# COMM domain-containing protein 5 (COMMD5) in Gallus gallus [A0A1D5PWF0]

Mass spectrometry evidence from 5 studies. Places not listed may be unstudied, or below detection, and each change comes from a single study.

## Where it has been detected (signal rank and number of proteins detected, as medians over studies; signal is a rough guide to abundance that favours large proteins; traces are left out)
- bursa of Fabricius (Gallus gallus with Reticuloendotheliosis virus) | rank 3000 of 5600 (1 study)
- liver | rank 3200 of 5300 (1 study)
- chondrogenic micromass culture | rank 3700 of 5900 (1 study)
- brain | rank 3800 of 6300 (1 study)
- DT40 cells | rank 4000 of 6100 (1 study)

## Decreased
- chondrogenic micromass cultures from chicken embryonic limb bud chondroprogenitor cells | day 6 vs day 1 of chondrogenic culture | 1.9× (n=3)